## Os05g0132100 (4-coumarate--CoA ligase) in Oryza sativa

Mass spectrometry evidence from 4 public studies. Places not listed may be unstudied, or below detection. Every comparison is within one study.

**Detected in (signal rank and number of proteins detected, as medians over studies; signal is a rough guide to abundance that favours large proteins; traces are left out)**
- shoot	no. 1000 of 4300 (1 study)
- shoot (Oryza sativa with Rhizoctonia solani)	no. 1100 of 4300 (1 study)
- leaf	no. 2200 of 6800 (2 studies)
- seedling	no. 2000 of 4200 (1 study)

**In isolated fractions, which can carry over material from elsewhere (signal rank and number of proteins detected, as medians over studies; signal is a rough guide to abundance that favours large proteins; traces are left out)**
- shoot, extracellular vesicles	no. 450 of 3900 (1 study)
- shoot, extracellular vesicles (Oryza sativa with Rhizoctonia solani)	no. 440 of 3300 (1 study)

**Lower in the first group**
- leaves of two-week-old hydroponically grown rice plants; 150 mM NaCl (12 h) vs untreated: 1.7x (n=3)